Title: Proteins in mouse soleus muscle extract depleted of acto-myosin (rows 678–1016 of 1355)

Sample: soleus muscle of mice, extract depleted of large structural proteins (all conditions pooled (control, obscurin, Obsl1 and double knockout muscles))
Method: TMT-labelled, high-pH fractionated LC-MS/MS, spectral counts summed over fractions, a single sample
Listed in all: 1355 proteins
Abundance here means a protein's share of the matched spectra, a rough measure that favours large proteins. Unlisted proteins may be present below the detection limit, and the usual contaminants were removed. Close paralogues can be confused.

id	protein	share (%)
gi|239985513	ATPase family AAA domain-containing protein 3	0.022
gi|18079341	eukaryotic translation initiation factor 3 subunit H	0.022
gi|34328108	collagen alpha-1(I) chain preproprotein	0.022
gi|253683456	choline-phosphate cytidylyltransferase A	0.022
gi|164664497	myosin light chain 1/3, skeletal muscle isoform isoform 3f	0.022
gi|17933768	glyoxylate reductase/hydroxypyruvate reductase isoform 1	0.022
gi|71143116	transmembrane anterior posterior transformation protein 1	0.022
gi|21313458	nucleolar protein 3	0.022
gi|111120329	collagen alpha-2(I) chain preproprotein	0.022
gi|568958761	hsp90 co-chaperone Cdc37 isoform X1	0.022
gi|171846263	homer protein homolog 1 isoform L	0.022
gi|6679337	phosphatidylinositol transfer protein alpha isoform	0.022
gi|8393988	phosphomannomutase 2	0.022
gi|122114537	vacuolar protein sorting-associated protein 13C	0.022
gi|9790285	vacuolar protein sorting-associated protein 29	0.022
gi|68226731	puromycin-sensitive aminopeptidase	0.022
gi|6753504	cytochrome c oxidase subunit 7A1, mitochondrial precursor	0.022
gi|260064007	ubiquitin carboxyl-terminal hydrolase 24	0.022
gi|8393866	ornithine aminotransferase, mitochondrial precursor	0.022
gi|345842337	obscurin isoform 2	0.022
gi|165972315	ras-related protein R-Ras2 precursor	0.022
gi|1039757216	kinesin light chain 2 isoform X1	0.022
gi|269954677	glutamine--tRNA ligase	0.022
gi|117553604	carboxylesterase 1D precursor	0.022
gi|171543883	nidogen-1 precursor	0.021
gi|6678359	transketolase	0.021
gi|244791124	dipeptidyl peptidase 3	0.021
gi|19526848	mitochondrial amidoxime reducing component 2 precursor	0.021
gi|226823359	coatomer subunit alpha	0.021
gi|21312062	transmembrane emp24 domain-containing protein 10 precursor	0.021
gi|114158675	leukocyte elastase inhibitor A	0.021
gi|13385854	peptidyl-prolyl cis-trans isomerase D	0.021
gi|21426821	40S ribosomal protein S28	0.021
gi|6680047	receptor of activated protein C kinase 1	0.021
gi|110431378	utrophin	0.021
gi|262050556	FUN14 domain-containing protein 2	0.021
gi|568961543	proteasome subunit alpha type-4 isoform X1	0.021
gi|23956078	ATP-binding cassette sub-family F member 2 isoform 1	0.021
gi|1039748641	protein FAM49B isoform X2	0.021
gi|190610029	myocilin precursor	0.021
gi|406855427	xaa-Pro aminopeptidase 1	0.021
gi|22122825	actin-related protein 2	0.021
gi|1039782272	epidermal growth factor receptor substrate 15-like 1 isoform X4	0.021
gi|22094075	ADP/ATP translocase 2	0.021
gi|21313679	ATP synthase subunit d, mitochondrial	0.021
gi|1039779585	NAD-dependent protein deacetylase sirtuin-2 isoform X1	0.021
gi|34538603	ATP synthase F0 subunit 6 (mitochondrion)	0.021
gi|117956377	Y-box-binding protein 2	0.021
gi|6677805	40S ribosomal protein S4, X isoform	0.021
gi|31981066	carnosine N-methyltransferase	0.021
gi|6679166	mimecan precursor	0.021
gi|50053824	early endosome antigen 1	0.021
gi|18087805	40S ribosomal protein S2	0.021
gi|110625624	T-complex protein 1 subunit alpha isoform 1	0.021
gi|1039740404	gephyrin isoform X4	0.021
gi|8567338	coatomer subunit gamma-1 isoform 1	0.02
gi|270309140	nucleoprotein TPR	0.02
gi|19526912	hsc70-interacting protein	0.02
gi|17647119	short/branched chain specific acyl-CoA dehydrogenase, mitochondrial	0.02
gi|124001582	melanoma inhibitory activity protein 3 precursor	0.02
gi|31981013	mitochondrial peptide methionine sulfoxide reductase isoform 1	0.02
gi|568972076	unconventional myosin-Ic isoform X1	0.02
gi|1039748888	protein kinase C and casein kinase substrate in neurons protein 2 isoform X2	0.02
gi|219275596	asparagine--tRNA ligase, cytoplasmic isoform 2	0.02
gi|170650601	O-acetyl-ADP-ribose deacetylase MACROD1	0.02
gi|18252782	antithrombin-III precursor	0.02
gi|33563266	cytochrome c oxidase subunit NDUFA4	0.02
gi|568967151	coenzyme Q-binding protein COQ10 homolog A, mitochondrial isoform X1	0.02
gi|54287684	elongation factor 1-delta isoform b	0.02
gi|164698408	perilipin-1	0.02
gi|551895128	COP9 signalosome complex subunit 2 isoform a	0.02
gi|21450213	alanyl-tRNA editing protein Aarsd1	0.02
gi|83715998	ATP synthase subunit e, mitochondrial	0.02
gi|126723006	lipoprotein lipase precursor	0.02
gi|119392105	arsenite methyltransferase	0.02
gi|13385726	cytochrome b-c1 complex subunit 7	0.02
gi|254540082	proteasome subunit beta type-4 precursor	0.02
gi|7106439	tubulin beta-5 chain	0.02
gi|153791796	myoferlin isoform 2	0.02
gi|268370244	myosin-binding protein C, fast-type	0.019
gi|1039774020	caldesmon isoform X1	0.019
gi|21450341	NEDD8-activating enzyme E1 regulatory subunit	0.019
gi|6753364	cell division control protein 42 homolog isoform 1 precursor	0.019
gi|27754103	26S protease regulatory subunit 10B	0.019
gi|9910272	heat shock protein beta-3	0.019
gi|240255614	pantothenate kinase 4 isoform 2	0.019
gi|157951713	calpain-3 isoform a	0.019
gi|225543482	N-alpha-acetyltransferase 15, NatA auxiliary subunit	0.019
gi|269954700	protein transport protein Sec24C isoform 2	0.019
gi|50363232	nestin	0.019
gi|19527378	transmembrane protein 109 precursor	0.019
gi|21703842	tRNA-splicing ligase RtcB homolog	0.019
gi|126521835	T-complex protein 1 subunit beta	0.019
gi|34328075	fat storage-inducing transmembrane protein 1	0.019
gi|569011803	6-phosphofructo-2-kinase/fructose-2,6-bisphosphatase 1 isoform X1	0.019
gi|568960677	acidic leucine-rich nuclear phosphoprotein 32 family member A isoform X2	0.019
gi|568910726	capZ-interacting protein isoform X1	0.019
gi|22203747	collagen alpha-2(VI) chain precursor	0.019
gi|89363042	palmdelphin	0.019
gi|229608928	Golgi resident protein GCP60	0.019
gi|124286826	eukaryotic peptide chain release factor subunit 1	0.019
gi|568937764	GTP-binding nuclear protein Ran isoform X1	0.019
gi|34538605	NADH dehydrogenase subunit 3 (mitochondrion)	0.019
gi|13385374	ras-related protein Rab-5A	0.019
gi|21703884	L-2-hydroxyglutarate dehydrogenase, mitochondrial precursor	0.019
gi|169234938	ATP-binding cassette sub-family B member 7, mitochondrial	0.019
gi|1039777339	phosphatidylinositol 3,4,5-trisphosphate 5-phosphatase 2 isoform X1	0.019
gi|86198316	protein disulfide-isomerase A4 precursor	0.019
gi|6753738	eukaryotic translation initiation factor 2 subunit 3, X-linked	0.018
gi|45592934	ras-related C3 botulinum toxin substrate 1 precursor	0.018
gi|239916005	thimet oligopeptidase	0.018
gi|70608119	DNA fragmentation factor subunit alpha isoform a	0.018
gi|568969803	protein cordon-bleu isoform X2	0.018
gi|6678085	alpha-1-antitrypsin 1-4 precursor	0.018
gi|163954948	far upstream element-binding protein 2	0.018
gi|1039774200	macrophage-capping protein isoform X1	0.018
gi|95113671	mitochondrial-processing peptidase subunit beta precursor	0.018
gi|34486094	eukaryotic translation initiation factor 4 gamma 2 isoform 1	0.018
gi|21312298	serine hydroxymethyltransferase, mitochondrial isoform 1	0.018
gi|569004272	myotilin isoform X2	0.018
gi|194018529	eukaryotic peptide chain release factor GTP-binding subunit ERF3A isoform 1	0.018
gi|28076935	dynactin subunit 2 isoform 3	0.018
gi|164607135	glutaminase kidney isoform, mitochondrial isoform 2	0.017
gi|1039727293	saccharopine dehydrogenase-like oxidoreductase isoform X1	0.017
gi|612407885	dihydropyrimidinase-related protein 3 CRMP4b	0.017
gi|50234896	(E3-independent) E2 ubiquitin-conjugating enzyme UBE2O	0.017
gi|109715818	dehydrogenase/reductase SDR family member 11 precursor	0.017
gi|25141233	matrin-3	0.017
gi|90093343	protein-glutamate O-methyltransferase	0.017
gi|60687506	fructose-bisphosphate aldolase C	0.017
gi|22094115	signal transducer and activator of transcription 3 isoform 3	0.017
gi|6677923	alpha-sarcoglycan precursor	0.017
gi|242332572	ras GTPase-activating-like protein IQGAP1	0.017
gi|30519931	receptor expression-enhancing protein 1	0.017
gi|22122515	activator of 90 kDa heat shock protein ATPase homolog 1	0.017
gi|39204499	neurofilament light polypeptide	0.017
gi|33859532	dystroglycan preproprotein	0.017
gi|30424613	kynurenine--oxoglutarate transaminase 3 isoform 2	0.017
gi|19072792	endoplasmic reticulum resident protein 44 precursor	0.017
gi|227499103	aminopeptidase B isoform 1	0.017
gi|568971472	probable ATP-dependent RNA helicase DDX5 isoform X1	0.017
gi|19526994	protein MEMO1	0.017
gi|21699068	presequence protease, mitochondrial precursor	0.017
gi|260763900	prostaglandin E synthase 2	0.016
gi|16418469	striatin-3 isoform 1	0.016
gi|27501448	eukaryotic translation initiation factor 6	0.016
gi|1039749364	protein LYRIC isoform X5	0.016
gi|102468565	thioredoxin reductase 2, mitochondrial precursor	0.016
gi|239051067	cullin-5 isoform 1	0.016
gi|10946940	ras-related protein Rab-2A	0.016
gi|156713423	26S proteasome non-ATPase regulatory subunit 8	0.016
gi|31543940	vesicle-associated membrane protein-associated protein B	0.016
gi|13384904	28S ribosomal protein S22, mitochondrial	0.016
gi|165932379	plasminogen activator inhibitor 1 RNA-binding protein isoform 3	0.016
gi|13385878	sorting nexin-2	0.016
gi|29366814	fumarylacetoacetate hydrolase domain-containing protein 2A	0.016
gi|1039765003	N(G),N(G)-dimethylarginine dimethylaminohydrolase 1 isoform X1	0.016
gi|13937391	guanine nucleotide-binding protein G(I)/G(S)/G(T) subunit beta-2	0.016
gi|569003429	transcriptional activator protein Pur-alpha isoform X1	0.016
gi|34996495	dolichyl-diphosphooligosaccharide--protein glycosyltransferase subunit 2 precursor	0.016
gi|39930335	ATP-binding cassette sub-family F member 1	0.016
gi|45476581	non-specific lipid-transfer protein	0.016
gi|257467552	STE20-like serine/threonine-protein kinase isoform 1	0.016
gi|1039753346	large proline-rich protein BAG6 isoform X1	0.016
gi|258547152	programmed cell death 6-interacting protein isoform 1	0.016
gi|225637487	aminopeptidase N	0.016
gi|21699066	DCC-interacting protein 13-alpha	0.016
gi|568979157	protein transport protein Sec23A isoform X1	0.016
gi|6678087	alpha-1-antitrypsin 1-5 precursor	0.016
gi|31560731	V-type proton ATPase catalytic subunit A	0.016
gi|1039777948	troponin T, slow skeletal muscle isoform X1	0.016
gi|118150658	protein NDRG1	0.016
gi|16930823	proline synthase co-transcribed bacterial homolog protein isoform a	0.016
gi|257471003	plasminogen precursor	0.016
gi|46195798	dolichyl-diphosphooligosaccharide--protein glycosyltransferase 48 kDa subunit precursor	0.015
gi|28077051	neurolysin, mitochondrial precursor	0.015
gi|72384361	glycogen synthase kinase-3 alpha	0.015
gi|38604071	exportin-1	0.015
gi|29244296	smoothelin-like protein 2	0.015
gi|1039776777	interferon-induced very large GTPase 1 isoform X1	0.015
gi|118026925	solute carrier family 2, facilitated glucose transporter member 4	0.015
gi|483968030	cAMP-dependent protein kinase catalytic subunit alpha isoform 2	0.015
gi|117959921	protein GNAS isoform f	0.015
gi|131889222	epimerase family protein SDR39U1	0.015
gi|24418876	protein FAM210A	0.015
gi|124487331	biliverdin reductase A precursor	0.015
gi|56797739	malonyl-CoA decarboxylase, mitochondrial	0.015
gi|6724311	alcohol dehydrogenase 1	0.015
gi|257153392	ubiquitin fusion degradation protein 1 homolog	0.015
gi|27369992	ubiquinone biosynthesis O-methyltransferase, mitochondrial	0.015
gi|116063531	carbonic anhydrase 1	0.015
gi|285402638	ribonuclease inhibitor isoform a	0.015
gi|27754056	tubulin beta-6 chain	0.015
gi|7304875	alpha-2-HS-glycoprotein isoform 1 precursor	0.015
gi|170650659	tubulin-folding cofactor B	0.015
gi|47894398	tropomyosin alpha-4 chain	0.015
gi|84871986	glutathione peroxidase 1	0.013
gi|51093840	eukaryotic translation initiation factor 3 subunit L	0.013
gi|755503682	GMP synthase [glutamine-hydrolyzing] isoform X1	0.013
gi|429484484	peroxisomal acyl-coenzyme A oxidase 1 isoform 2	0.013
gi|6681225	developmentally-regulated GTP-binding protein 1	0.013
gi|13385624	eukaryotic translation initiation factor 2 subunit 1	0.013
gi|9910194	dihydroorotate dehydrogenase (quinone), mitochondrial precursor	0.013
gi|226958374	synaptophysin-like protein 1 isoform 1	0.013
gi|15011841	glutathione peroxidase 3 precursor	0.013
gi|148596934	G-rich sequence factor 1 isoform 1	0.013
gi|1039741797	echinoderm microtubule-associated protein-like 1 isoform X1	0.013
gi|13430890	histone H1.4	0.013
gi|58037109	NADH dehydrogenase [ubiquinone] 1 beta subcomplex subunit 10	0.013
gi|21312546	protein FAM162A	0.013
gi|113205069	ATP-dependent Clp protease ATP-binding subunit clpX-like, mitochondrial isoform 2	0.013
gi|165932331	lactoylglutathione lyase	0.013
gi|119508441	26S proteasome non-ATPase regulatory subunit 9	0.013
gi|568960005	choline transporter-like protein 2 isoform X3	0.013
gi|56744242	AP-1 complex subunit gamma-1 isoform 1	0.013
gi|444189292	AMP deaminase 3	0.013
gi|169790909	28S ribosomal protein S9, mitochondrial precursor	0.013
gi|21312236	heat shock 70 kDa protein 12B	0.013
gi|6680598	importin subunit alpha-3	0.013
gi|31981784	UPF0317 protein C14orf159 homolog, mitochondrial precursor	0.013
gi|30519997	bleomycin hydrolase	0.013
gi|1039750401	sarcalumenin isoform X4	0.013
gi|229608944	torsin-1A-interacting protein 1 isoform 2	0.013
gi|31981273	cytosolic non-specific dipeptidase	0.013
gi|228008307	succinate dehydrogenase cytochrome b560 subunit, mitochondrial precursor	0.013
gi|9790219	destrin	0.013
gi|118600998	spermine synthase	0.013
gi|1039796034	ribosomal protein S6 kinase alpha-3 isoform X1	0.013
gi|45544580	MAP kinase-activated protein kinase 2	0.013
gi|257467604	glycerol-3-phosphate dehydrogenase 1-like protein	0.013
gi|1039761503	acetyl-coenzyme A synthetase, cytoplasmic isoform X2	0.013
gi|134949013	rho-associated protein kinase 2	0.013
gi|164698506	vacuolar protein sorting-associated protein 4B	0.013
gi|6755482	beta-sarcoglycan	0.012
gi|1039741609	extended synaptotagmin-2 isoform X1	0.012
gi|34328278	vesicular integral-membrane protein VIP36 precursor	0.012
gi|21313468	elongation factor Ts, mitochondrial precursor	0.012
gi|255958296	myotubularin isoform 1	0.012
gi|30424697	starch-binding domain-containing protein 1	0.012
gi|19526956	ER membrane protein complex subunit 7 precursor	0.012
gi|390190196	glutaryl-CoA dehydrogenase, mitochondrial	0.012
gi|6755995	WD repeat-containing protein 1	0.012
gi|255760042	homer protein homolog 2 isoform 2	0.012
gi|147907212	arf-GAP with SH3 domain, ANK repeat and PH domain-containing protein 2 isoform b	0.012
gi|21687250	GPI-linked NAD(P)(+)--arginine ADP-ribosyltransferase 1 precursor	0.012
gi|268837785	splicing factor 3B subunit 2	0.012
gi|146231960	chondroitin sulfate proteoglycan 4 precursor	0.012
gi|148539988	paraplegin	0.012
gi|77682555	xanthine dehydrogenase/oxidase	0.012
gi|124486688	glutamyl-tRNA(Gln) amidotransferase subunit A, mitochondrial	0.012
gi|34328400	serine/arginine-rich splicing factor 1 isoform 1	0.012
gi|1039759542	phosphotriesterase-related protein isoform X1	0.012
gi|146134392	NAD kinase 2, mitochondrial isoform 1	0.012
gi|8392847	alpha-centractin	0.012
gi|154146209	ubiquitin carboxyl-terminal hydrolase 7	0.012
gi|153792526	ADP-ribosylation factor-like protein 1	0.012
gi|15808988	eukaryotic translation initiation factor 4H isoform 1	0.012
gi|1039793691	golgin subfamily A member 4 isoform X2	0.012
gi|188219614	ubiquitin carboxyl-terminal hydrolase isozyme L1	0.012
gi|21312012	NADH dehydrogenase [ubiquinone] 1 alpha subcomplex subunit 8	0.012
gi|261878516	monoglyceride lipase isoform a	0.012
gi|27229277	threonine--tRNA ligase, cytoplasmic	0.012
gi|164698479	septin-9 isoform a	0.012
gi|755538970	unconventional myosin-XVIIIa isoform X20	0.012
gi|1039743382	ryanodine receptor 2 isoform X1	0.012
gi|22095023	dual specificity mitogen-activated protein kinase kinase 4 isoform b	0.012
gi|36031035	structural maintenance of chromosomes protein 3	0.012
gi|568988256	geranylgeranyl transferase type-2 subunit alpha isoform X1	0.012
gi|161016826	receptor expression-enhancing protein 5	0.012
gi|28416440	GTPase IMAP family member 4 isoform a	0.011
gi|170295840	transcription intermediary factor 1-beta	0.011
gi|29611659	synaptopodin 2-like protein isoform 2	0.011
gi|22726177	serine/threonine-protein phosphatase 2A 55 kDa regulatory subunit B delta isoform	0.011
gi|160707956	annexin A7	0.011
gi|568949279	nuclear mitotic apparatus protein 1 isoform X2	0.011
gi|54020676	eukaryotic translation initiation factor 2A	0.011
gi|255003777	glyoxalase domain-containing protein 4	0.011
gi|255003810	rab3 GTPase-activating protein non-catalytic subunit	0.011
gi|23346595	MICOS complex subunit MIC13 precursor	0.011
gi|19527236	transmembrane emp24 domain-containing protein 4 precursor	0.011
gi|6754476	sarcospan isoform 1	0.011
gi|27369748	succinate-semialdehyde dehydrogenase, mitochondrial precursor	0.011
gi|31560267	dual specificity mitogen-activated protein kinase kinase 2	0.011
gi|22128625	39S ribosomal protein L37, mitochondrial precursor	0.011
gi|71067102	aldo-keto reductase family 1, member B10	0.011
gi|397174798	proline-rich basic protein 1	0.011
gi|21312654	actin-related protein 2/3 complex subunit 5-like protein	0.011
gi|30578432	NAD-dependent protein deacylase sirtuin-5, mitochondrial	0.011
gi|12025532	V-type proton ATPase 116 kDa subunit a isoform 1 isoform 1	0.011
gi|149251263	ubiquitin-conjugating enzyme E2 L3	0.011
gi|162139827	NADP-dependent malic enzyme isoform 1	0.011
gi|116063550	fibronectin type III and SPRY domain-containing protein 2	0.011
gi|188219589	lamin-B1	0.011
gi|71725343	malonyl-CoA-acyl carrier protein transacylase, mitochondrial	0.011
gi|6680722	ADP-ribosylation factor 5	0.011
gi|84794548	UDP-N-acetylhexosamine pyrophosphorylase-like protein 1	0.011
gi|158303306	egl nine homolog 1	0.011
gi|1039781420	methylmalonic aciduria type A homolog, mitochondrial isoform X1	0.011
gi|1039794361	alpha-mannosidase 2C1 isoform X5	0.011
gi|19527048	heterogeneous nuclear ribonucleoprotein F	0.011
gi|163954953	E3 ubiquitin-protein ligase ARIH1	0.011
gi|31542438	cytochrome b5 type B precursor	0.011
gi|6755698	surfeit locus protein 4	0.011
gi|254039727	mitochondrial Rho GTPase 1 isoform 2	0.011
gi|568987678	gamma-sarcoglycan isoform X1	0.011
gi|1039730300	CLIP-associating protein 1 isoform X35	0.011
gi|6754564	phytanoyl-CoA dioxygenase, peroxisomal precursor	0.01
gi|31981882	serine/threonine-protein phosphatase CPPED1	0.01
gi|170650625	PDZ and LIM domain protein 5 isoform ENH3b	0.01
gi|113866024	ras-related protein Rab-5C isoform 1	0.01
gi|13195646	cysteine-rich protein 2	0.01
gi|33859722	thioredoxin-related transmembrane protein 1 precursor	0.01
gi|148271067	myeloid-associated differentiation marker	0.01
gi|6677691	reticulocalbin-1 precursor	0.01
gi|13384746	aminoacylase-1	0.01
gi|284172357	methionine--tRNA ligase, cytoplasmic isoform 1	0.01
gi|153792001	ran-specific GTPase-activating protein	0.01
gi|188035858	reticulocalbin-3 precursor	0.01
gi|6753086	DNA-(apurinic or apyrimidinic site) lyase	0.01
gi|1039766412	alkaline phosphatase, tissue-nonspecific isozyme isoform X1	0.01
gi|254540080	phosphatidylinositol 4,5-bisphosphate 3-kinase catalytic subunit alpha isoform	0.01
gi|146260280	heterogeneous nuclear ribonucleoprotein A/B isoform 1	0.01
gi|31980942	inositol monophosphatase 1 isoform 1	0.01
gi|31981400	phenylalanine--tRNA ligase beta subunit	0.01
gi|76096364	phosphopantothenate--cysteine ligase	0.01
gi|34538610	cytochrome b (mitochondrion)	0.01
gi|13385652	40S ribosomal protein S20	0.01
gi|9506367	ATP-binding cassette sub-family B member 10, mitochondrial precursor	0.01
gi|12963603	NADH dehydrogenase [ubiquinone] 1 alpha subcomplex assembly factor 3	0.01
gi|188497650	malectin precursor	0.01
gi|31542421	crk-like protein isoform 1	0.01
gi|24418933	acyl-CoA synthetase family member 2, mitochondrial precursor	0.01
gi|226423941	serine/threonine-protein kinase SBK2	0.01
gi|6755100	proliferation-associated protein 2G4	0.01
gi|568967802	methionine-R-sulfoxide reductase B3, mitochondrial isoform X2	0.01
gi|21644577	protein ABHD11 isoform 1	0.01
gi|13385992	2-methoxy-6-polyprenyl-1,4-benzoquinol methylase, mitochondrial precursor	0.01
gi|568930668	kinesin-like protein KIF1B isoform X1	0.01
gi|459447369	COP9 signalosome complex subunit 5 isoform 2	0.01